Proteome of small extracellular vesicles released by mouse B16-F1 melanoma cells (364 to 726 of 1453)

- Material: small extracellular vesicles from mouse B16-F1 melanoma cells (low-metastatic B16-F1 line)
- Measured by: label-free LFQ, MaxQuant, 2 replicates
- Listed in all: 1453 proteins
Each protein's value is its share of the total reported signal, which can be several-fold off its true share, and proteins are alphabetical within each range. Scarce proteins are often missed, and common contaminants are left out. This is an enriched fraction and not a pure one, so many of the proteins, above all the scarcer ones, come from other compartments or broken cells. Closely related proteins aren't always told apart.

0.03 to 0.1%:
Gabarapl2 (Gamma-aminobutyric acid receptor-associated protein-like 2): known location: cytoplasmic vesicle and autophagosome; Nrp1 (Neuropilin-1): known location: mitochondrion and cell membrane; Rpl18 (Large ribosomal subunit protein eL18): known location: cytoplasm and cytosol; Scamp2 (Secretory carrier-associated membrane protein 2): known location: Golgi and recycling endosome membrane; Tmem87a (Transmembrane protein 87A): known location: cell membrane and Golgi; Ybx1 (Y-box-binding protein 1): known location: cytoplasm and nucleus.

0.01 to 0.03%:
Abca3 (Phospholipid-transporting ATPase ABCA3): known location: endosome and multivesicular body membrane; Abcb1b/Abcb1a (ATP-dependent translocase ABCB1): known location: cell membrane and apical cell membrane; Abcb6 (ATP-binding cassette sub-family B member 6): known location: cell membrane and mitochondrion; Abcc4 (ATP-binding cassette sub-family C member 4): known location: basolateral cell membrane and apical cell membrane; Abcc5 (ATP-binding cassette sub-family C member 5): known location: basolateral cell membrane and Golgi; Acp2 (Lysosomal acid phosphatase): known location: lysosome; Actr3 (Actin-related protein 3): known location: cytoplasm and cytoskeleton; Acvr1 (Activin receptor type-1): known location: membrane; Acvr2a (Activin receptor type-2A): known location: cell membrane; Acvrl1 (Activin receptor type-1-like): known location: cell membrane; Adcy7 (Adenylate cyclase type 7): known location: membrane; Adgre5 (Adhesion G protein-coupled receptor E5): known location: cell membrane and secreted; Adipor1 (Adiponectin receptor protein 1): known location: cell membrane; Adk (Adenosine kinase): known location: nucleus and cytoplasm; Aebp1 (Adipocyte enhancer-binding protein 1): known location: secreted and cytoplasm; Ahcyl1 (S-adenosylhomocysteine hydrolase-like protein 1): known location: endoplasmic reticulum and cytoplasm; Akr1b1 (Aldo-keto reductase family 1 member B1): known location: cytoplasm; Aldh1l1 (Cytosolic 10-formyltetrahydrofolate dehydrogenase): known location: cytoplasm and cytosol; Aldh9a1 (4-trimethylaminobutyraldehyde dehydrogenase): known location: cytoplasm and cytosol.
Ankrd46 (Ankyrin repeat domain-containing protein 46): known location: membrane; Ano6 (Anoctamin-6): known location: cell membrane; Antxr1 (Anthrax toxin receptor 1): known location: cell membrane and cell projection; Antxr2 (Anthrax toxin receptor 2): known location: membrane; Anxa1 (Annexin A1): known location: nucleus and cytoplasm; Anxa11 (Annexin A11): known location: cytoplasm and melanosome; Ap2b1 (AP-2 complex subunit beta): known location: cell membrane and membrane; Apold1 (Apolipoprotein L domain containing 1); App (Amyloid-beta precursor protein): known location: cell membrane and membrane; Arf4 (ADP-ribosylation factor 4): known location: Golgi and membrane; Arf6 (ADP-ribosylation factor 6): known location: cytoplasm and cytosol; Arhgdib (Rho GDP-dissociation inhibitor 2): known location: cytoplasm and cytosol; Arrdc1 (Arrestin domain-containing protein 1): known location: cell membrane; Arrdc3 (Arrestin domain-containing protein 3): known location: cytoplasm and cell membrane; Atp11c (Phospholipid-transporting ATPase 11C): known location: cell membrane and endoplasmic reticulum; Atp2c1 (Calcium-transporting ATPase type 2C member 1): known location: Golgi; Atp5f1a (ATP synthase F(1) complex subunit alpha, mitochondrial): known location: mitochondrion and cell membrane; Atp6v0a2 (V-type proton ATPase 116 kDa subunit a 2): known location: cell membrane and endosome membrane; Atp6v1g1 (V-type proton ATPase subunit G 1): known location: apical cell membrane.
Atp6v1h (V-type proton ATPase subunit H): known location: cytoplasmic vesicle and clathrin-coated vesicle membrane; Atp9a (Probable phospholipid-transporting ATPase IIA): known location: early endosome membrane and recycling endosome membrane; B4gat1 (Beta-1,4-glucuronyltransferase 1): known location: Golgi; Bag3 (BAG family molecular chaperone regulator 3): known location: nucleus and cytoplasm; Bmpr1a (Bone morphogenetic protein receptor type-1A): known location: cell membrane and cell surface; Brox (BRO1 domain-containing protein BROX): known location: nucleus; Cad (Multifunctional protein CAD): known location: cytoplasm and nucleus; Cadm1 (Cell adhesion molecule 1): known location: cell membrane and synaptic cell membrane; Canx (Calnexin): known location: endoplasmic reticulum and mitochondrion; Cap1 (Adenylyl cyclase-associated protein 1): known location: cell membrane; Capza1 (F-actin-capping protein subunit alpha-1): known location: cytoplasm and cytoskeleton; Capza2 (F-actin-capping protein subunit alpha-2); Cat (Catalase): known location: peroxisome; Cav2 (Caveolin-2): known location: nucleus and cytoplasm; Ccdc50 (Coiled-coil domain-containing protein 50): known location: cytoplasm; Cct4 (T-complex protein 1 subunit delta): known location: cytoplasm and melanosome; Cct6a (T-complex protein 1 subunit zeta): known location: cytoplasm; Cct7 (T-complex protein 1 subunit eta): known location: cytoplasm; Cct8 (T-complex protein 1 subunit theta): known location: cytoplasm and cytoskeleton.
Cdh2 (Cadherin-2): known location: cell membrane and sarcolemma; Cdk2 (Cyclin-dependent kinase 2): known location: cytoplasm and cytoskeleton; Cerk (Ceramide kinase): known location: cytoplasm and cell membrane; Cfl2 (Cofilin-2): known location: nucleus and cytoplasm; Chmp2a (Charged multivesicular body protein 2a): known location: late endosome membrane and cytoplasm; Chmp5 (Charged multivesicular body protein 5): known location: cytoplasm and cytosol; Cib1 (Calcium and integrin-binding protein 1): known location: membrane and cell membrane; Cit (Citron Rho-interacting kinase): known location: cytoplasm; Ckb (Creatine kinase B-type): known location: cytoplasm and cytosol; Clcn6 (H(+)/Cl(-) exchange transporter 6): known location: late endosome membrane; Clcn7 (H(+)/Cl(-) exchange transporter 7): known location: lysosome; Clec11a (C-type lectin domain family 11 member A): known location: cytoplasm and secreted; Clic1 (Chloride intracellular channel protein 1): known location: nucleus and cytoplasm; Clic4 (Chloride intracellular channel protein 4): known location: cytoplasm and cytoskeleton; Clta (Clathrin light chain A): known location: cytoplasmic vesicle membrane and membrane; Cnnm3 (Metal transporter CNNM3): known location: cell membrane; Cnnm4 (Metal transporter CNNM4): known location: cell membrane; Col6a2 (Collagen alpha-2(VI) chain): known location: secreted and extracellular space; Col6a3 (Collagen alpha-3(VI) chain).
Coro1a (Coronin-1A): known location: cytoplasm and cytoskeleton; Cpd (Carboxypeptidase D): known location: cell membrane; Cr1l (Complement component receptor 1-like protein): known location: membrane; Csnk2a1 (Casein kinase II subunit alpha): known location: nucleus; Csnk2b (Casein kinase II subunit beta): known location: nucleus; Csrp1 (Cysteine and glycine-rich protein 1): known location: nucleus; Ctdspl (CTD small phosphatase-like protein): known location: nucleus; Ctnna1 (Catenin alpha-1): known location: cytoplasm and cytoskeleton; Ctnnd1 (Catenin delta-1): known location: cell junction and adherens junction; Ctsb (Cathepsin B): known location: lysosome and melanosome; Ctsz (Cathepsin Z): known location: lysosome; Cystm1 (Cysteine-rich and transmembrane domain-containing protein 1): known location: membrane; Ddb1 (DNA damage-binding protein 1): known location: cytoplasm and nucleus; Ddx3x (ATP-dependent RNA helicase DDX3X): known location: cell membrane and nucleus; Dgcr2 (Integral membrane protein DGCR2/IDD): known location: membrane; Dynll1/Dynll2 (Dynein light chain 1, cytoplasmic): known location: cytoplasm and cytoskeleton; Ehd3 (EH domain-containing protein 3): known location: recycling endosome membrane and cell membrane; Ehd4 (EH domain-containing protein 4): known location: early endosome membrane and recycling endosome membrane; Eif5a (Eukaryotic translation initiation factor 5A-1): known location: cytoplasm and nucleus.
Elob (Elongin-B): known location: nucleus; Epb41l2 (Band 4.1-like protein 2): known location: cytoplasm and cytoskeleton; Eps8 (Epidermal growth factor receptor kinase substrate 8): known location: cytoplasm and cell cortex; Erbb3 (Receptor tyrosine-protein kinase erbB-3): known location: membrane; Erbin (Erbin): known location: cell junction and hemidesmosome; Eva1b (Protein eva-1 homolog B): known location: membrane; Ext1 (Exostosin-1): known location: Golgi and endoplasmic reticulum; Ext2 (Exostosin-2): known location: Golgi and endoplasmic reticulum; F3 (Tissue factor): known location: membrane; Fam234a (Protein FAM234A): known location: membrane; Fam234b (Protein FAM234B): known location: membrane and Golgi; Farp1 (FERM, ARHGEF and pleckstrin domain-containing protein 1): known location: cell membrane and synapse; Fermt3 (Fermitin family homolog 3): known location: cell projection and podosome; Fkbp4 (Peptidyl-prolyl cis-trans isomerase FKBP4): known location: cytoplasm and cytosol; Fyn (Tyrosine-protein kinase Fyn): known location: cytoplasm and nucleus; Galk1 (Galactokinase); Gamt (Guanidinoacetate N-methyltransferase): known location: cell projection and microvillus; Gdi1 (Rab GDP dissociation inhibitor alpha): known location: cytoplasm and Golgi; Gfpt1 (Glutamine--fructose-6-phosphate aminotransferase [isomerizing] 1).
Gga2 (ADP-ribosylation factor-binding protein GGA2): known location: Golgi and endosome membrane; Ggt7 (Glutathione hydrolase 7): known location: membrane; Gna13 (Guanine nucleotide-binding protein subunit alpha-13): known location: membrane and melanosome; Gpr143 (G-protein coupled receptor 143): known location: melanosome membrane and lysosome; Gsta1/Gsta3/Gsta2 (Glutathione S-transferase A1); H2-D1 (H-2 class I histocompatibility antigen, D-B alpha chain): known location: membrane; H2-K1 (H-2 class I histocompatibility antigen, K-B alpha chain): known location: membrane; Hexa (Beta-hexosaminidase subunit alpha): known location: lysosome; Hgs (Hepatocyte growth factor-regulated tyrosine kinase substrate): known location: cytoplasm and early endosome membrane; Hras (GTPase HRas): known location: cell membrane and Golgi; Hspa13 (Heat shock 70 kDa protein 13): known location: microsome and endoplasmic reticulum; Hspa1l (Heat shock 70 kDa protein 1-like); Hspa2 (Heat shock-related 70 kDa protein 2): known location: cytoplasm and cytoskeleton; Hspa4 (Heat shock 70 kDa protein 4): known location: cytoplasm; Hspa9 (Stress-70 protein, mitochondrial): known location: mitochondrion and nucleus; Il1rap (Interleukin-1 receptor accessory protein): known location: cell membrane and secreted; Iqgap1 (Ras GTPase-activating-like protein IQGAP1): known location: cell membrane and nucleus; Iqgap3 (IQ motif containing GTPase activating protein 3); Itfg1 (T-cell immunomodulatory protein): known location: secreted and membrane.
Itga2b (Integrin alpha-IIb): known location: membrane; Itga5 (Integrin alpha-5): known location: cell membrane and cell junction; Itgav (Integrin alpha-V): known location: cell membrane and cell junction; Itgb3 (Integrin beta-3): known location: cell membrane and cell projection; Jam3 (Junctional adhesion molecule C): known location: cell membrane and cell junction; Kidins220 (Kinase D-interacting substrate of 220 kDa); Kif14 (Kinesin-like protein); Kpnb1 (Importin subunit beta-1): known location: cytoplasm and nucleus; Lamc1 (Laminin subunit gamma-1): known location: secreted and extracellular space; Lamtor1 (Ragulator complex protein LAMTOR1): known location: lysosome and late endosome membrane; Lamtor3 (Ragulator complex protein LAMTOR3): known location: late endosome membrane; Laptm4b (Lysosomal-associated transmembrane protein 4B): known location: endomembrane system and late endosome membrane; Ldhb (L-lactate dehydrogenase B chain): known location: cytoplasm and mitochondrion; Ldlrad3 (Low-density lipoprotein receptor class A domain-containing protein 3): known location: cell membrane; Lgals1 (Galectin-1): known location: secreted and extracellular space; Lnpep (Leucyl-cystinyl aminopeptidase): known location: cell membrane and endomembrane system; Lrp10 (Low-density lipoprotein receptor-related protein 10): known location: membrane and coated pit; Lrp12 (Low-density lipoprotein receptor-related protein 12): known location: membrane and coated pit; Lrp6 (Low-density lipoprotein receptor-related protein 6): known location: cell membrane and endoplasmic reticulum.
Lrrc8a (Volume-regulated anion channel subunit LRRC8A): known location: cell membrane and lysosome; Map1lc3b (Microtubule-associated protein 1 light chain 3 beta): known location: cytoplasmic vesicle and autophagosome membrane; Mapre2 (Microtubule-associated protein RP/EB family member 2): known location: cytoplasm and cytoskeleton; Marchf7 (E3 ubiquitin-protein ligase MARCHF7): known location: cytoplasm; Marcks (Myristoylated alanine-rich C-kinase substrate): known location: cell membrane and cytoplasm; Mat2a (S-adenosylmethionine synthase isoform type-2); Mcoln1 (Mucolipin-1): known location: late endosome membrane and lysosome; Mcoln3 (Mucolipin-3): known location: early endosome membrane and late endosome membrane; Mdh2 (Malate dehydrogenase, mitochondrial): known location: mitochondrion; Mib1 (E3 ubiquitin-protein ligase MIB1): known location: cytoplasm and cytoskeleton; Mif (Macrophage migration inhibitory factor): known location: secreted and cytoplasm; Mlf2 (Myeloid leukemia factor 2): known location: cytoplasm and nucleus; Mrc2 (C-type mannose receptor 2): known location: membrane; Mreg (Melanoregulin): known location: apical cell membrane and melanosome membrane; Mthfd1 (C-1-tetrahydrofolate synthase, cytoplasmic): known location: cytoplasm; Myo7a (Unconventional myosin-VIIa): known location: cytoplasm and cell cortex; Naalad2 (N-acetylated-alpha-linked acidic dipeptidase 2): known location: cell membrane; Nap1l1 (Nucleosome assembly protein 1-like 1): known location: nucleus and cytoplasm; Nrcam (Neuronal cell adhesion molecule): known location: cell membrane and cell projection.
Oca2 (P protein): known location: melanosome membrane; P4hb (Protein disulfide-isomerase): known location: endoplasmic reticulum and melanosome; Pacsin2 (Protein kinase C and casein kinase substrate in neurons protein 2): known location: cytoplasm and cytoskeleton; Pacsin3 (Protein kinase C and casein kinase II substrate protein 3): known location: cytoplasm and cell membrane; Parvb (Beta-parvin): known location: cell junction and focal adhesion; Pcbp2 (Poly(rC)-binding protein 2): known location: nucleus and cytoplasm; Pebp1 (Phosphatidylethanolamine-binding protein 1): known location: cytoplasm; Pgd (6-phosphogluconate dehydrogenase, decarboxylating): known location: cytoplasm; Pgm1 (Phosphoglucomutase-1): known location: cytoplasm; Pgs1 (CDP-diacylglycerol--glycerol-3-phosphate 3-phosphatidyltransferase, mitochondrial): known location: mitochondrion; Phgdh (D-3-phosphoglycerate dehydrogenase); Plscr1 (Phospholipid scramblase 1): known location: cell membrane and nucleus; Plscr3 (Phospholipid scramblase 3): known location: mitochondrion and nucleus; Ppic (Peptidyl-prolyl cis-trans isomerase C): known location: cytoplasm; Ppp1ca (Serine/threonine-protein phosphatase PP1-alpha catalytic subunit): known location: cytoplasm and nucleus; Ppp2ca/Ppp2cb (Serine/threonine-protein phosphatase 2A catalytic subunit alpha isoform): known location: cytoplasm and nucleus; Prdx6 (Peroxiredoxin-6): known location: cytoplasm and lysosome; Prkaca (cAMP-dependent protein kinase catalytic subunit alpha): known location: cytoplasm and cell membrane; Prkar1a (cAMP-dependent protein kinase type I-alpha regulatory subunit): known location: cell membrane.
Psat1 (Phosphoserine aminotransferase); Psen1 (Presenilin-1): known location: endoplasmic reticulum and Golgi; Psmc1 (26S proteasome regulatory subunit 4): known location: cytoplasm and nucleus; Psmc3 (26S proteasome regulatory subunit 6A): known location: cytoplasm and nucleus; Psmc4 (26S proteasome regulatory subunit 6B): known location: cytoplasm and nucleus; Psmc5 (26S proteasome regulatory subunit 8): known location: cytoplasm and nucleus; Psmc6 (26S proteasome regulatory subunit 10B): known location: cytoplasm and nucleus; Psmd2 (26S proteasome non-ATPase regulatory subunit 2); Ptp4a1 (Protein tyrosine phosphatase type IVA 1): known location: cell membrane and early endosome; Ptpn23 (Tyrosine-protein phosphatase non-receptor type 23): known location: nucleus and cytoplasm; Ptprd (Receptor-type tyrosine-protein phosphatase delta): known location: membrane; Q8C3W1 (Uncharacterized protein C1orf198 homolog): known location: cytoplasm; Rab1b (Ras-related protein Rab-1B): known location: cytoplasm and membrane; Rab21 (Ras-related protein Rab-21): known location: endoplasmic reticulum and Golgi; Rab22a (Ras-related protein Rab-22A): known location: endosome membrane and cell membrane; Rab27a (Ras-related protein Rab-27A): known location: membrane and melanosome; Rab32 (Ras-related protein Rab-32): known location: mitochondrion and cytoplasmic vesicle; Rab34 (Ras-related protein Rab-34): known location: cytoplasm and Golgi; Rab35 (Ras-related protein Rab-35): known location: cell membrane and membrane.
Rab5a (Ras-related protein Rab-5A): known location: cell membrane and early endosome membrane; Rab5b (Ras-related protein Rab-5B): known location: cell membrane and early endosome membrane; Rab8a (Ras-related protein Rab-8A): known location: cell membrane and Golgi; Rab9a (Ras-related protein Rab-9A): known location: cell membrane and endoplasmic reticulum; Rala (Ras-related protein Ral-A): known location: cell membrane and cleavage furrow; Raly (RNA-binding protein Raly): known location: nucleus; Ran/Rasl2-9 (GTP-binding nuclear protein Ran): known location: nucleus and cytoplasm; Rap2a (Ras-related protein Rap-2a): known location: midbody and cell projection; Rap2c (Ras-related protein Rap-2c): known location: cytoplasm and recycling endosome membrane; Rdx (Radixin): known location: cell membrane and cytoplasm; Rgn (Regucalcin): known location: cytoplasm; Rhbdf1 (Inactive rhomboid protein 1): known location: endoplasmic reticulum and Golgi; Rhod (Rho-related GTP-binding protein RhoD): known location: cell membrane and early endosome; Rhog (Rho-related GTP-binding protein RhoG): known location: cell membrane; Rhoj (Rho-related GTP-binding protein RhoJ): known location: cell membrane; Rpl10/Rpl10l (Large ribosomal subunit protein uL16): known location: cytoplasm; Rpl13 (Large ribosomal subunit protein eL13): known location: cytoplasm; Rpl13a (Large ribosomal subunit protein uL13): known location: cytoplasm; Rpl14 (Large ribosomal subunit protein eL14): known location: cytoplasm.
Rpl15 (Large ribosomal subunit protein eL15): known location: cytoplasm; Rpl18a (Large ribosomal subunit protein eL20): known location: cytoplasm; Rpl19 (Large ribosomal subunit protein eL19): known location: cytoplasm; Rpl21 (Large ribosomal subunit protein eL21): known location: cytoplasm and cytosol; Rpl23a (Large ribosomal subunit protein uL23): known location: cytoplasm and nucleus; Rpl26 (Large ribosomal subunit protein uL24): known location: cytoplasm; Rpl27 (Large ribosomal subunit protein eL27): known location: cytoplasm and cytosol; Rpl27a (Large ribosomal subunit protein uL15): known location: cytoplasm; Rpl29 (Large ribosomal subunit protein eL29): known location: cytoplasm; Rpl8 (Large ribosomal subunit protein uL2): known location: cytoplasm; Rplp0 (Large ribosomal subunit protein uL10): known location: nucleus and cytoplasm; Rplp2 (Large ribosomal subunit protein P2); Rps13 (Small ribosomal subunit protein uS15): known location: cytoplasm and nucleus; Rps15 (Small ribosomal subunit protein uS19): known location: cytoplasm; Rps16 (Small ribosomal subunit protein uS9): known location: cytoplasm and nucleus; Rps18 (Small ribosomal subunit protein uS13): known location: cytoplasm; Rps2 (Small ribosomal subunit protein uS5): known location: cytoplasm and nucleus; Rps23 (Small ribosomal subunit protein uS12): known location: cytoplasm and cytosol; Rps24 (Small ribosomal subunit protein eS24): known location: cytoplasm and nucleus.
Rps25 (Small ribosomal subunit protein eS25): known location: cytoplasm; Rps26 (Small ribosomal subunit protein eS26): known location: cytoplasm and cytosol; Rps3 (Small ribosomal subunit protein uS3): known location: cytoplasm and nucleus; Rps3a (Small ribosomal subunit protein eS1): known location: cytoplasm and nucleus; Rps9 (Small ribosomal subunit protein uS4): known location: cytoplasm and nucleus; Rpsa (Small ribosomal subunit protein uS2): known location: cell membrane and cytoplasm; Rras2 (Ras-related protein R-Ras2): known location: cell membrane and Golgi; Rrm1 (Ribonucleoside-diphosphate reductase large subunit): known location: cytoplasm; Scamp3 (Secretory carrier-associated membrane protein 3): known location: membrane; Scarf2 (Scavenger receptor class F member 2): known location: membrane; Scpep1 (Retinoid-inducible serine carboxypeptidase): known location: secreted; Sdc1 (Syndecan-1): known location: membrane and secreted; Sdc4 (Syndecan-4): known location: membrane and secreted; Sema4c (Semaphorin-4C): known location: postsynaptic density membrane and cytoplasmic vesicle; Sema6d (Semaphorin-6D): known location: cell membrane; Septin2 (Septin-2): known location: cytoplasm and cytoskeleton; Septin7 (Septin-7): known location: cytoplasm and chromosome; Serbp1 (SERPINE1 mRNA-binding protein 1): known location: cytoplasm and nucleus; Serinc3 (Serine incorporator 3): known location: cell membrane and Golgi.
Serpinh1 (Serpin H1): known location: endoplasmic reticulum; Sh3pxd2b (SH3 and PX domain-containing protein 2B): known location: cytoplasm and cell projection; Slc12a2 (Solute carrier family 12 member 2): known location: basolateral cell membrane; Slc12a4 (Solute carrier family 12 member 4): known location: cell membrane; Slc15a4 (Solute carrier family 15 member 4): known location: lysosome and endosome membrane; Slc1a4 (Neutral amino acid transporter A): known location: membrane and melanosome; Slc20a2 (Sodium-dependent phosphate transporter 2): known location: cell membrane and apical cell membrane; Slc23a2 (Solute carrier family 23 member 2): known location: cell membrane; Slc25a5 (ADP/ATP translocase 2): known location: mitochondrion and membrane; Slc29a1 (Equilibrative nucleoside transporter 1): known location: basolateral cell membrane and apical cell membrane; Slc2a3 (Solute carrier family 2, facilitated glucose transporter member 3): known location: cell membrane and perikaryon; Slc2a5 (Solute carrier family 2, facilitated glucose transporter member 5): known location: apical cell membrane and cell membrane; Slc30a1 (Proton-coupled zinc antiporter SLC30A1): known location: cell membrane and basolateral cell membrane; Slc39a1 (Zinc transporter ZIP1): known location: cell membrane and endoplasmic reticulum; Slc44a1 (Choline transporter-like protein 1): known location: cell membrane and mitochondrion; Slc4a8 (Electroneutral sodium bicarbonate exchanger 1): known location: cell membrane and apical cell membrane; Slc6a17 (Sodium-dependent neutral amino acid transporter SLC6A17): known location: cytoplasmic vesicle and secretory vesicle; Slc7a6 (Y+L amino acid transporter 2): known location: cell membrane; Snd1 (Staphylococcal nuclease domain-containing protein 1): known location: cytoplasm and nucleus.
Snx1 (Sorting nexin-1): known location: endosome membrane and Golgi; Snx12 (Sorting nexin-12): known location: membrane; Snx27 (Sorting nexin-27): known location: early endosome membrane and cytoplasm; Spg21 (Maspardin): known location: cytoplasm; Sppl2a (Signal peptide peptidase-like 2A): known location: late endosome membrane and lysosome; Spry2 (Protein sprouty homolog 2): known location: cytoplasm and cytoskeleton; Stam2 (Signal transducing adapter molecule 2): known location: cytoplasm and early endosome membrane; Stard3 (StAR-related lipid transfer protein 3): known location: late endosome membrane; Stip1 (Stress-induced-phosphoprotein 1): known location: cytoplasm and nucleus; Stx4 (Syntaxin-4): known location: cell membrane and cell projection; Stx6 (Syntaxin-6): known location: Golgi and recycling endosome membrane; Stx8 (Syntaxin-8): known location: membrane; Stxbp2 (Syntaxin-binding protein 2); Syt11 (Synaptotagmin-11): known location: cytoplasmic vesicle membrane and perikaryon; Tagln2 (Transgelin-2); Tcp1 (T-complex protein 1 subunit alpha): known location: cytoplasm and cytosol; Tgoln1/Tgoln2 (Trans-Golgi network integral membrane protein 1): known location: cell membrane and Golgi; Thbs4 (Thrombospondin-4): known location: endoplasmic reticulum and sarcoplasmic reticulum; Tmed10 (Transmembrane emp24 domain-containing protein 10): known location: endoplasmic reticulum and Golgi.
Tmem181a (Transmembrane protein 181A); Tmem30a (Cell cycle control protein 50A): known location: membrane and cell membrane; Tmem9 (Proton-transporting V-type ATPase complex assembly regulator TMEM9): known location: lysosome and late endosome membrane; Tmem9b (Transmembrane protein 9B): known location: lysosome and early endosome membrane; Tnfrsf10b (Tumor necrosis factor receptor superfamily member 10B): known location: membrane; Tnfrsf1a (Tumor necrosis factor receptor superfamily member 1A): known location: cell membrane and Golgi; Tom1l1 (TOM1-like protein 1): known location: Golgi and endosome membrane; Tpp2 (Tripeptidyl-peptidase 2): known location: cytoplasm and nucleus; Tpt1 (Translationally-controlled tumor protein): known location: cytoplasm; Tspan3 (Tetraspanin-3): known location: membrane; Ttyh3 (Protein tweety homolog 3): known location: cell membrane; Txn (Thioredoxin): known location: nucleus and cytoplasm; Tyro3 (Tyrosine-protein kinase receptor TYRO3): known location: cell membrane; Ube2l3 (Ubiquitin-conjugating enzyme E2 L3): known location: nucleus and cytoplasm; Ube2n (Ubiquitin-conjugating enzyme E2 N): known location: nucleus and cytoplasm; Ube2v1/Ube2v2 (Ubiquitin-conjugating enzyme E2 variant 1): known location: nucleus; Ugdh (UDP-glucose 6-dehydrogenase); Ugp2 (UTP--glucose-1-phosphate uridylyltransferase): known location: cytoplasm; Uxs1 (UDP-glucuronic acid decarboxylase 1): known location: Golgi.
Vamp4 (Vesicle-associated membrane protein 4): known location: Golgi; Vamp5 (Vesicle-associated membrane protein 5): known location: cell membrane and endomembrane system; Vangl1 (Vang-like protein 1): known location: cell membrane; Vcp (Transitional endoplasmic reticulum ATPase): known location: cytoplasm and cytosol; Vdac1 (Non-selective voltage-gated ion channel VDAC1): known location: mitochondrion and cell membrane; Vdac2 (Non-selective voltage-gated ion channel VDAC2): known location: mitochondrion and membrane; Vps25 (Vacuolar protein-sorting-associated protein 25): known location: cytoplasm and endosome membrane; Vps29 (Vacuolar protein sorting-associated protein 29): known location: cytoplasm and membrane; Vps4a (Vacuolar protein sorting-associated protein 4A): known location: late endosome membrane and midbody; Vti1a (Vesicle transport through interaction with t-SNAREs homolog 1A): known location: Golgi; Wbp1l (WW domain binding protein 1-like): known location: membrane; Yes1 (Tyrosine-protein kinase Yes): known location: cell membrane and cytoplasm; Zc3hav1 (Zinc finger CCCH-type antiviral protein 1): known location: cytoplasm and nucleus; Zdhhc5 (Palmitoyltransferase ZDHHC5): known location: cell membrane.

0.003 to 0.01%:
Actn4 (Alpha-actinin-4): known location: nucleus and cytoplasm; Anxa6 (Annexin); Anxa7 (Annexin A7); Cd9 (CD9 antigen): known location: cell membrane and membrane; Cndp2 (Cytosolic non-specific dipeptidase): known location: cytoplasm; Cntn1 (Contactin-1): known location: cell membrane; Cyb5r3 (NADH-cytochrome b5 reductase 3): known location: endoplasmic reticulum and mitochondrion; Eef1g (Elongation factor 1-gamma); Eloc (Elongin-C): known location: nucleus; Fabp5 (Fatty acid-binding protein 5): known location: cytoplasm and nucleus; Fmod (Fibromodulin): known location: secreted and extracellular space; Kiaa1549 (UPF0606 protein KIAA1549): known location: membrane and cell projection; Nptn (Neuroplastin): known location: cell membrane and postsynaptic density; Psmc2 (26S proteasome regulatory subunit 7): known location: cytoplasm; Rps17 (Small ribosomal subunit protein eS17): known location: cytoplasm and nucleus; Septin9 (Septin-9): known location: cytoplasm and cytoskeleton; Stambp (STAM-binding protein): known location: nucleus and membrane; Trpv2 (Transient receptor potential cation channel subfamily V member 2): known location: cell membrane and cytoplasm; Ubtd1 (Ubiquitin domain-containing protein 1); Vps26a (Vacuolar protein sorting-associated protein 26A): known location: cytoplasm and endosome membrane.